Title: LPL (Lipoprotein lipase), Bos taurus

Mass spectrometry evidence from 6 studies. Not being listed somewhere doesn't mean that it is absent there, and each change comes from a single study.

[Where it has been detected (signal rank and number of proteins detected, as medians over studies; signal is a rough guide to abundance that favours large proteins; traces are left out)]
* Brie cheese (microbial community with Bos taurus) [rank 20 of 1400 (1 study)]
* cottage cheese (microbial community with Bos taurus) [rank 15 of 700 (1 study)]
* yogurt (microbial community with Bos taurus) [rank 18 of 580 (1 study)]
* sour cream (microbial community with Bos taurus) [rank 20 of 400 (1 study)]
* milk somatic cells [rank 49 of 1500 (1 study)]
* milk [rank 27 of 400 (3 studies, 17 to 51)]
* kefir (microbial community with Bos taurus) [rank 27 of 390 (1 study)]
* milk (Bos mutus with Bos taurus) [rank 31 of 410 (1 study)]
* embryo [rank 640 of 1700 (1 study)]

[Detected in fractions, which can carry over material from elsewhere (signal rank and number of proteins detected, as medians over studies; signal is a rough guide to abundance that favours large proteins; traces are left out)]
* infant formula, extracellular vesicles [rank 33 of 480 (1 study)]
* milk, extracellular vesicles [rank 140 of 500 (1 study)]

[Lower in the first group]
* 5 days of high-intensity feed restriction vs before restriction — skimmed milk of mid-lactation Holstein cows — 1.7-fold (n=8)